Schizosaccharomyces pombe mug87, Meiotically up-regulated gene 87 protein

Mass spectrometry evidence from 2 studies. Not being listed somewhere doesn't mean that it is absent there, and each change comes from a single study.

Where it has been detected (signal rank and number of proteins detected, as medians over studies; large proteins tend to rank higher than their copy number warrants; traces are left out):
  cultured cells | #1500 of 3000 (2 studies)

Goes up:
  thiamine (4 h, slp1 repression) vs 0 h — fission yeast p41-nmt1:slp1 cells grown in EMM — 1.5× (n=4)
  thiamine (5 h, slp1 repression) vs 0 h — fission yeast p41-nmt1:slp1 cells grown in EMM — 1.7× (n=4)
  thiamine (6 h, slp1 repression) vs 0 h — fission yeast p41-nmt1:slp1 cells grown in EMM — 2× (n=4)